# Proteome of the human RKO colon carcinoma cell line (1 to 500 of 7008)

RKO is a rapidly dividing, poorly differentiated human colon carcinoma cell line. It was grown in serum-containing medium and analysed whole by TMT-labelled, fractionated LC-MS/MS as a fast-proliferating, non-pluripotent comparison for induced pluripotent stem cells.

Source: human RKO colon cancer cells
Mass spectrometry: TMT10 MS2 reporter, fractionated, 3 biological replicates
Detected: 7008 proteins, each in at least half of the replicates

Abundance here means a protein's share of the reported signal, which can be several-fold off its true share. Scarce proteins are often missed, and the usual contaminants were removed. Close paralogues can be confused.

| rank | gene | amount (%) |
| --- | --- | --- |
| 1 | MYH9 | 0.4 |
| 2 | AHNAK | 0.36 |
| 3 | PLEC | 0.3 |
| 4 | DYNC1H1 | 0.29 |
| 5 | HSP90AB1 | 0.29 |
| 6 | FLNA | 0.27 |
| 7 | PRKDC | 0.26 |
| 8 | EEF2 | 0.22 |
| 9 | SPTAN1 | 0.21 |
| 10 | MKI67 | 0.2 |
| 11 | EEF1A1/EEF1A1P5 | 0.19 |
| 12 | MACF1 | 0.18 |
| 13 | NCL | 0.18 |
| 14 | HSPA8 | 0.18 |
| 15 | FLNB | 0.18 |
| 16 | TPR | 0.18 |
| 17 | HSPA9 | 0.17 |
| 18 | ACTB | 0.17 |
| 19 | EIF3A | 0.16 |
| 20 | RANBP2 | 0.16 |
| 21 | SNRNP200 | 0.16 |
| 22 | HSP90AA1 | 0.16 |
| 23 | GCN1 | 0.15 |
| 24 | EPRS1 | 0.15 |
| 25 | ENO1 | 0.15 |
| 26 | CLTC | 0.15 |
| 27 | GAPDH | 0.14 |
| 28 | PSMD2 | 0.14 |
| 29 | PA2G4 | 0.14 |
| 30 | HSPA5 | 0.14 |
| 31 | LRPPRC | 0.14 |
| 32 | HSPD1 | 0.13 |
| 33 | KIF5B | 0.13 |
| 34 | MAP4 | 0.13 |
| 35 | NUMA1 | 0.13 |
| 36 | PKM | 0.13 |
| 37 | RRBP1 | 0.13 |
| 38 | IQGAP1 | 0.13 |
| 39 | EEA1 | 0.13 |
| 40 | KTN1 | 0.13 |
| 41 | STIP1 | 0.13 |
| 42 | SPTBN1 | 0.13 |
| 43 | TLN1 | 0.12 |
| 44 | FASN | 0.12 |
| 45 | SMC2 | 0.12 |
| 46 | SMC1A | 0.12 |
| 47 | NUDC | 0.12 |
| 48 | CAST | 0.12 |
| 49 | HNRNPM | 0.11 |
| 50 | PABPC1/PABPC3 | 0.11 |
| 51 | EIF4G1 | 0.11 |
| 52 | CANX | 0.11 |
| 53 | CHD4 | 0.11 |
| 54 | CCN1 | 0.11 |
| 55 | DDX21 | 0.11 |
| 56 | NPM1 | 0.11 |
| 57 | HSPA1B/HSPA1A | 0.11 |
| 58 | CCT8 | 0.11 |
| 59 | BAZ1B | 0.1 |
| 60 | DDX46 | 0.1 |
| 61 | TCOF1 | 0.1 |
| 62 | H2BC12L/H2BC12 | 0.1 |
| 63 | CAND1 | 0.1 |
| 64 | SMC3 | 0.1 |
| 65 | UBA1 | 0.1 |
| 66 | SND1 | 0.1 |
| 67 | DNMT1 | 0.1 |
| 68 | HSPA4 | 0.1 |
| 69 | LARS1 | 0.1 |
| 70 | PRPF8 | 0.1 |
| 71 | SMC4 | 0.1 |
| 72 | ILF3 | 0.1 |
| 73 | FKBP4 | 0.098 |
| 74 | TUBB4B | 0.097 |
| 75 | EIF2S2 | 0.096 |
| 76 | ATP5F1A | 0.095 |
| 77 | CCT5 | 0.095 |
| 78 | SF3B1 | 0.095 |
| 79 | UBR4 | 0.094 |
| 80 | EIF4B | 0.094 |
| 81 | GOLGB1 | 0.093 |
| 82 | LDHB | 0.093 |
| 83 | HNRNPA2B1 | 0.093 |
| 84 | RPS27A | 0.093 |
| 85 | CKAP5 | 0.092 |
| 86 | ACTN4 | 0.092 |
| 87 | DHX9 | 0.092 |
| 88 | TOP1 | 0.092 |
| 89 | DDX5 | 0.091 |
| 90 | H4C1 | 0.091 |
| 91 | RBM28 | 0.091 |
| 92 | TARS1 | 0.09 |
| 93 | HSP90B1 | 0.088 |
| 94 | PDIA3 | 0.088 |
| 95 | SMARCA5 | 0.086 |
| 96 | DDX3X | 0.086 |
| 97 | DCTN1 | 0.086 |
| 98 | CENPF | 0.086 |
| 99 | PARP1 | 0.085 |
| 100 | AARS1 | 0.085 |
| 101 | HECTD1 | 0.084 |
| 102 | MDN1 | 0.084 |
| 103 | RBMX | 0.084 |
| 104 | NOP2 | 0.084 |
| 105 | HNRNPU | 0.083 |
| 106 | GEMIN5 | 0.082 |
| 107 | ECPAS | 0.082 |
| 108 | NAA15 | 0.082 |
| 109 | SRRM2 | 0.082 |
| 110 | PSMD1 | 0.081 |
| 111 | PRRC2C | 0.081 |
| 112 | EPB41L2 | 0.081 |
| 113 | TUFM | 0.081 |
| 114 | PDIA4 | 0.08 |
| 115 | YARS1 | 0.08 |
| 116 | ADAR | 0.079 |
| 117 | GOLGA4 | 0.079 |
| 118 | THRAP3 | 0.079 |
| 119 | SSB | 0.079 |
| 120 | EIF4A1 | 0.079 |
| 121 | ACTN1 | 0.078 |
| 122 | ITGB1 | 0.078 |
| 123 | CLIP1 | 0.078 |
| 124 | EEF1D | 0.077 |
| 125 | IARS1 | 0.077 |
| 126 | PDCD11 | 0.077 |
| 127 | ROCK2 | 0.077 |
| 128 | TOP2A | 0.077 |
| 129 | HNRNPA1/HNRNPA1L3/HNRNPA1L2 | 0.077 |
| 130 | ALDOA | 0.076 |
| 131 | IMMT | 0.076 |
| 132 | SMTN | 0.075 |
| 133 | HNRNPK | 0.074 |
| 134 | EIF5B | 0.074 |
| 135 | SLK | 0.074 |
| 136 | NME2 | 0.074 |
| 137 | SUPT16H | 0.074 |
| 138 | CACYBP | 0.074 |
| 139 | ATP2A2 | 0.074 |
| 140 | MATR3 | 0.073 |
| 141 | EIF3B | 0.073 |
| 142 | ANXA5 | 0.073 |
| 143 | VCL | 0.073 |
| 144 | TUBA1A/TUBA3D/TUBA3C | 0.073 |
| 145 | GTF3C1 | 0.073 |
| 146 | TMF1 | 0.073 |
| 147 | RECQL | 0.072 |
| 148 | HNRNPC | 0.072 |
| 149 | ABCF2 | 0.072 |
| 150 | LCP1 | 0.072 |
| 151 | DNM1L | 0.072 |
| 152 | MTHFD1 | 0.072 |
| 153 | HUWE1 | 0.072 |
| 154 | UAP1 | 0.072 |
| 155 | HTATSF1 | 0.071 |
| 156 | CALR | 0.071 |
| 157 | CORO1C | 0.071 |
| 158 | SFPQ | 0.071 |
| 159 | GART | 0.071 |
| 160 | GMPS | 0.071 |
| 161 | FABP5 | 0.071 |
| 162 | HSPA4L | 0.07 |
| 163 | ANXA6 | 0.07 |
| 164 | USP14 | 0.07 |
| 165 | SYNCRIP | 0.07 |
| 166 | LMNB2 | 0.07 |
| 167 | NUP93 | 0.07 |
| 168 | ATAD3B | 0.069 |
| 169 | NASP | 0.069 |
| 170 | CFL1 | 0.069 |
| 171 | AHSA1 | 0.069 |
| 172 | CCT2 | 0.069 |
| 173 | PDS5A | 0.068 |
| 174 | TCP1 | 0.068 |
| 175 | YWHAE | 0.068 |
| 176 | KHSRP | 0.068 |
| 177 | COPA | 0.068 |
| 178 | XRCC5 | 0.068 |
| 179 | SRP68 | 0.067 |
| 180 | YWHAZ | 0.067 |
| 181 | MCM6 | 0.067 |
| 182 | SON | 0.067 |
| 183 | ANXA2/ANXA2P2 | 0.067 |
| 184 | LMNB1 | 0.067 |
| 185 | LARP1 | 0.067 |
| 186 | UNC45A | 0.066 |
| 187 | RPL3 | 0.066 |
| 188 | DHX15 | 0.066 |
| 189 | POP1 | 0.065 |
| 190 | DDX23 | 0.065 |
| 191 | PGD | 0.065 |
| 192 | DIAPH1 | 0.065 |
| 193 | USP7 | 0.065 |
| 194 | P4HB | 0.065 |
| 195 | PCM1 | 0.065 |
| 196 | CKAP4 | 0.065 |
| 197 | UPF1 | 0.065 |
| 198 | NUP153 | 0.064 |
| 199 | LDHA | 0.064 |
| 200 | CSDE1 | 0.064 |
| 201 | EIF3C | 0.064 |
| 202 | TPI1 | 0.064 |
| 203 | CAP1 | 0.064 |
| 204 | SAFB | 0.064 |
| 205 | SERBP1 | 0.064 |
| 206 | ATP1A1 | 0.064 |
| 207 | ACIN1 | 0.064 |
| 208 | ROCK1 | 0.064 |
| 209 | LUZP1 | 0.064 |
| 210 | PPM1G | 0.064 |
| 211 | USP5 | 0.064 |
| 212 | MTREX | 0.064 |
| 213 | PPP2R1A | 0.063 |
| 214 | GPI | 0.063 |
| 215 | LETM1 | 0.063 |
| 216 | RPS3A | 0.063 |
| 217 | PNN | 0.063 |
| 218 | VCP | 0.063 |
| 219 | S100A6 | 0.062 |
| 220 | SRRT | 0.062 |
| 221 | EFTUD2 | 0.062 |
| 222 | BICD2 | 0.062 |
| 223 | RSL1D1 | 0.062 |
| 224 | NSUN2 | 0.061 |
| 225 | NONO | 0.061 |
| 226 | RUVBL2 | 0.061 |
| 227 | MYO1B | 0.061 |
| 228 | PPIA | 0.061 |
| 229 | XRCC6 | 0.061 |
| 230 | CCAR2 | 0.06 |
| 231 | USP9X | 0.06 |
| 232 | EEF1G | 0.06 |
| 233 | HSPB1 | 0.06 |
| 234 | CUL1 | 0.06 |
| 235 | MYBBP1A | 0.06 |
| 236 | PSMD3 | 0.06 |
| 237 | OPA1 | 0.06 |
| 238 | CCT3 | 0.06 |
| 239 | LMNA | 0.06 |
| 240 | HADHA | 0.06 |
| 241 | HDLBP | 0.059 |
| 242 | ITPR3 | 0.059 |
| 243 | PDS5B | 0.059 |
| 244 | ACLY | 0.059 |
| 245 | DDX18 | 0.059 |
| 246 | NAT10 | 0.059 |
| 247 | LIG1 | 0.059 |
| 248 | CDC37 | 0.059 |
| 249 | DHX30 | 0.059 |
| 250 | TRIP12 | 0.058 |
| 251 | DDB1 | 0.058 |
| 252 | MT1G | 0.058 |
| 253 | PRDX1 | 0.058 |
| 254 | CPNE3 | 0.058 |
| 255 | HARS1 | 0.058 |
| 256 | RPN1 | 0.058 |
| 257 | SF3B3 | 0.058 |
| 258 | CNOT1 | 0.058 |
| 259 | H2AX | 0.058 |
| 260 | HEATR1 | 0.058 |
| 261 | BCAP31 | 0.057 |
| 262 | CUL3 | 0.057 |
| 263 | YBX1 | 0.057 |
| 264 | SF3B2 | 0.057 |
| 265 | EXOSC10 | 0.057 |
| 266 | CAD | 0.057 |
| 267 | COPB2 | 0.057 |
| 268 | DHX29 | 0.057 |
| 269 | PFN1 | 0.057 |
| 270 | DARS1 | 0.057 |
| 271 | PDCD6IP | 0.057 |
| 272 | PPP1R12A | 0.057 |
| 273 | MTDH | 0.057 |
| 274 | RABEP1 | 0.057 |
| 275 | CALD1 | 0.057 |
| 276 | PRPF6 | 0.057 |
| 277 | PRRC2B | 0.056 |
| 278 | WARS1 | 0.056 |
| 279 | DNAJB1 | 0.056 |
| 280 | RPL4 | 0.056 |
| 281 | BZW2 | 0.056 |
| 282 | MTA2 | 0.056 |
| 283 | PSMC2 | 0.056 |
| 284 | SSRP1 | 0.056 |
| 285 | PGK1 | 0.056 |
| 286 | ANLN | 0.056 |
| 287 | DDX1 | 0.055 |
| 288 | ATAD2 | 0.055 |
| 289 | UBA6 | 0.055 |
| 290 | THOC2 | 0.055 |
| 291 | RAD50 | 0.055 |
| 292 | HNRNPA3 | 0.055 |
| 293 | POLR2A | 0.055 |
| 294 | RIF1 | 0.055 |
| 295 | SRP72 | 0.055 |
| 296 | SEC16A | 0.055 |
| 297 | PSMC1 | 0.055 |
| 298 | MCM4 | 0.054 |
| 299 | PPID | 0.054 |
| 300 | OSBPL8 | 0.054 |
| 301 | ATIC | 0.054 |
| 302 | NCAPD2 | 0.054 |
| 303 | TXNDC5 | 0.054 |
| 304 | SMCHD1 | 0.053 |
| 305 | EIF3L | 0.053 |
| 306 | ATXN2L | 0.053 |
| 307 | BAZ1A | 0.053 |
| 308 | H3C1/H3-4 | 0.053 |
| 309 | NOP58 | 0.053 |
| 310 | TFRC | 0.053 |
| 311 | HADHB | 0.053 |
| 312 | RPL5 | 0.053 |
| 313 | PSME1 | 0.053 |
| 314 | NOP14 | 0.053 |
| 315 | SLTM | 0.053 |
| 316 | TOMM70 | 0.052 |
| 317 | GTF2I | 0.052 |
| 318 | SMARCC2 | 0.052 |
| 319 | GAPVD1 | 0.052 |
| 320 | NPEPPS | 0.052 |
| 321 | CCT7 | 0.052 |
| 322 | DLD | 0.052 |
| 323 | NOM1 | 0.052 |
| 324 | RPS16 | 0.051 |
| 325 | COPG1 | 0.051 |
| 326 | RTCB | 0.051 |
| 327 | NUP50 | 0.051 |
| 328 | PYGL | 0.051 |
| 329 | AP2B1 | 0.051 |
| 330 | HNRNPL | 0.051 |
| 331 | ZFR | 0.051 |
| 332 | NSF | 0.051 |
| 333 | EIF5 | 0.051 |
| 334 | ZNF638 | 0.051 |
| 335 | SHMT2 | 0.05 |
| 336 | EIF2S1 | 0.05 |
| 337 | TOP2B | 0.05 |
| 338 | SBDS | 0.05 |
| 339 | GLUD1 | 0.05 |
| 340 | RPAP3 | 0.05 |
| 341 | DNTTIP2 | 0.05 |
| 342 | KIF23 | 0.05 |
| 343 | ACAT1 | 0.05 |
| 344 | KPNB1 | 0.05 |
| 345 | HNRNPD | 0.05 |
| 346 | CHD1 | 0.05 |
| 347 | S100A2 | 0.05 |
| 348 | TRIM28 | 0.05 |
| 349 | RRM1 | 0.05 |
| 350 | PFAS | 0.05 |
| 351 | TNKS1BP1 | 0.05 |
| 352 | FAM83H | 0.05 |
| 353 | DDX24 | 0.05 |
| 354 | IGF2R | 0.05 |
| 355 | EDC4 | 0.049 |
| 356 | MSH2 | 0.049 |
| 357 | PPIB | 0.049 |
| 358 | DNAJA1 | 0.049 |
| 359 | NUP205 | 0.049 |
| 360 | CALU | 0.049 |
| 361 | FKBP5 | 0.049 |
| 362 | SPTBN2 | 0.049 |
| 363 | PUF60 | 0.049 |
| 364 | ALDH18A1 | 0.049 |
| 365 | EIF4G2 | 0.049 |
| 366 | CCT4 | 0.049 |
| 367 | SOD1 | 0.049 |
| 368 | ZC3H18 | 0.049 |
| 369 | RPS4X | 0.049 |
| 370 | GIGYF2 | 0.049 |
| 371 | GLG1 | 0.049 |
| 372 | CDC73 | 0.048 |
| 373 | ANKRD17 | 0.048 |
| 374 | GFPT1 | 0.048 |
| 375 | GPD2 | 0.048 |
| 376 | HDGF | 0.048 |
| 377 | KARS1 | 0.048 |
| 378 | AFG3L2 | 0.048 |
| 379 | MCM2 | 0.048 |
| 380 | SUPT6H | 0.048 |
| 381 | NOLC1 | 0.047 |
| 382 | PPP1R18 | 0.047 |
| 383 | UPP1 | 0.047 |
| 384 | RNF20 | 0.047 |
| 385 | SCRIB | 0.047 |
| 386 | XPO5 | 0.047 |
| 387 | CSE1L | 0.047 |
| 388 | CLUH | 0.047 |
| 389 | SEPTIN7 | 0.047 |
| 390 | LTA4H | 0.047 |
| 391 | BMS1 | 0.047 |
| 392 | PSIP1 | 0.047 |
| 393 | STRAP | 0.047 |
| 394 | OSBP | 0.047 |
| 395 | TCERG1 | 0.047 |
| 396 | HK1 | 0.047 |
| 397 | SETX | 0.047 |
| 398 | HLA-A | 0.047 |
| 399 | LUC7L2 | 0.047 |
| 400 | RSF1 | 0.047 |
| 401 | GARS1 | 0.047 |
| 402 | PSMD6 | 0.046 |
| 403 | USO1 | 0.046 |
| 404 | MDC1 | 0.046 |
| 405 | DNAJC7 | 0.046 |
| 406 | ATP5F1B | 0.046 |
| 407 | CTTN | 0.046 |
| 408 | LGALS1 | 0.046 |
| 409 | PTPN1 | 0.046 |
| 410 | GSPT1 | 0.046 |
| 411 | PGAM1 | 0.046 |
| 412 | WDHD1 | 0.046 |
| 413 | ACACA | 0.046 |
| 414 | CHORDC1 | 0.046 |
| 415 | CLASP1 | 0.046 |
| 416 | MCM3 | 0.045 |
| 417 | PLS3 | 0.045 |
| 418 | SF3A1 | 0.045 |
| 419 | HNRNPH1 | 0.045 |
| 420 | DIS3 | 0.045 |
| 421 | SPAG9 | 0.045 |
| 422 | RAB3GAP1 | 0.045 |
| 423 | RARS1 | 0.045 |
| 424 | OLA1 | 0.045 |
| 425 | EPHA2 | 0.045 |
| 426 | TJP1 | 0.045 |
| 427 | PSMC5 | 0.045 |
| 428 | NAV3 | 0.045 |
| 429 | H1-5 | 0.045 |
| 430 | E7EVH7 | 0.045 |
| 431 | ASCC3 | 0.045 |
| 432 | PHF3 | 0.044 |
| 433 | OGA | 0.044 |
| 434 | VBP1 | 0.044 |
| 435 | OXCT1 | 0.044 |
| 436 | FAM120A | 0.044 |
| 437 | SRP54 | 0.044 |
| 438 | H1-4 | 0.044 |
| 439 | BCLAF1 | 0.044 |
| 440 | RANGAP1 | 0.044 |
| 441 | XRN2 | 0.044 |
| 442 | PFKM | 0.044 |
| 443 | GCC2 | 0.044 |
| 444 | AHCTF1 | 0.044 |
| 445 | EIF3G | 0.044 |
| 446 | RNMT | 0.044 |
| 447 | MCM7 | 0.044 |
| 448 | PRRC2A | 0.044 |
| 449 | THOP1 | 0.044 |
| 450 | LYAR | 0.044 |
| 451 | PPFIBP1 | 0.044 |
| 452 | CCT6A | 0.044 |
| 453 | VARS1 | 0.043 |
| 454 | RACK1 | 0.043 |
| 455 | UBR7 | 0.043 |
| 456 | RRP12 | 0.043 |
| 457 | QARS1 | 0.043 |
| 458 | HMGN2 | 0.043 |
| 459 | DHX38 | 0.043 |
| 460 | HSPH1 | 0.043 |
| 461 | IFI16 | 0.043 |
| 462 | SMARCA4 | 0.043 |
| 463 | CAPN2 | 0.043 |
| 464 | SWAP70 | 0.043 |
| 465 | RABGAP1 | 0.043 |
| 466 | PSMA1 | 0.043 |
| 467 | LRBA | 0.043 |
| 468 | TMPO | 0.042 |
| 469 | SART3 | 0.042 |
| 470 | MTAP | 0.042 |
| 471 | MYO1C | 0.042 |
| 472 | DDX17 | 0.042 |
| 473 | NUP214 | 0.042 |
| 474 | PSMC3 | 0.042 |
| 475 | PITPNB | 0.042 |
| 476 | HSPE1 | 0.042 |
| 477 | RPA1 | 0.042 |
| 478 | GLOD4 | 0.042 |
| 479 | ST13/ST13P5 | 0.042 |
| 480 | KIF11 | 0.042 |
| 481 | ZC3HAV1 | 0.042 |
| 482 | PGM1 | 0.042 |
| 483 | EZR | 0.042 |
| 484 | WDR43 | 0.042 |
| 485 | PAICS | 0.042 |
| 486 | MDH2 | 0.042 |
| 487 | NOL11 | 0.042 |
| 488 | MARS1 | 0.041 |
| 489 | VAPA | 0.041 |
| 490 | PMPCA | 0.041 |
| 491 | GOLGA2 | 0.041 |
| 492 | UTP20 | 0.041 |
| 493 | RPS9 | 0.041 |
| 494 | FUBP1 | 0.041 |
| 495 | UBTF | 0.041 |
| 496 | PES1 | 0.041 |
| 497 | PCNA | 0.041 |
| 498 | DDX19A | 0.041 |
| 499 | ABCF1 | 0.041 |
| 500 | UBAP2L | 0.041 |

Cytoskeletal scaffolds, chaperones and translation factors such as EEF2, EEF1A1, EIF3A and EIF4G1 dominate the top. MKI67 and the proliferation-associated PA2G4 reflect the line's fast growth.